FCGR2C Low affinity immunoglobulin gamma Fc region receptor II-c, Homo sapiens [P31995]

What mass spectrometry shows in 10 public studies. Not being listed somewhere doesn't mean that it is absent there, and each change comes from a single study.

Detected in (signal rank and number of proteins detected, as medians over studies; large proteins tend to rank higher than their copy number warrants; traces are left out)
- 3D bone model	no. 1600 of 3300 (1 study)
- carotid atherosclerotic plaque	no. 2100 of 4400 (1 study)
- pleura	no. 2400 of 5500 (1 study)
- head and neck squamous cell carcinoma tumor	no. 4300 of 9200 (1 study)
- synovial membrane	no. 3900 of 7000 (1 study)
- breast tumor	no. 4000 of 6700 (1 study)

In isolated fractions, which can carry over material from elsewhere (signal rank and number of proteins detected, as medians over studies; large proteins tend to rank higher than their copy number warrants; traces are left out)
- EBV B lymphoblastoid cells, cell surface	no. 370 of 2700 (1 study)

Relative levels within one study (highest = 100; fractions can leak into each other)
- EBV B lymphoblastoid cells cell surface 100, KOPN-8 cells cell surface 7

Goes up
- MYLIP knockdown vs non-targeting control — lysosomes isolated by Lyso-IP from human K562 CRISPRi cells (total lysosomal extract) — 1.6× (n=3)
- ATP6V1E1 knockdown vs non-targeting control — lysosomes isolated by Lyso-IP from human K562 CRISPRi cells (total lysosomal extract) — 1.7× (n=3)
- CAF-induced MDSC vs immature dendritic cells — monocyte-derived myeloid cells from healthy human blood donors — quantified only in CAF-induced MDSC (n=3)
- 2 days after wounding vs 1 day after wounding — full-thickness skin biopsies from leg wounds of healthy older adults — 1.3× (n=14)

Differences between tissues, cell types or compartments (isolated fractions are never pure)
- RS4;11 B-ALL cells vs EBV B lymphoblastoid cells — Homo sapiens cell surface — quantified only in EBV B cells (n=3)